Title: Sus scrofa PDZD8, PDZ domain containing 8

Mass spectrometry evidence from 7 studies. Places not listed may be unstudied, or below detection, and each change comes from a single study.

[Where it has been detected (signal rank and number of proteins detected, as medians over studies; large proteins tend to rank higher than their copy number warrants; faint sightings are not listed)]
* anterior pituitary cells: rank 1800 of 6400 (1 study)
* endometrium: rank 2600 of 5100 (1 study)
* cerebral cortex: rank 2800 of 4600 (1 study)
* pancreatic ductal organoids: rank 3900 of 8300 (1 study)
* left atrium: rank 3600 of 5200 (1 study)
* pancreas: rank 4300 of 6900 (1 study)
* pituitary gland: rank 4100 of 6400 (1 study)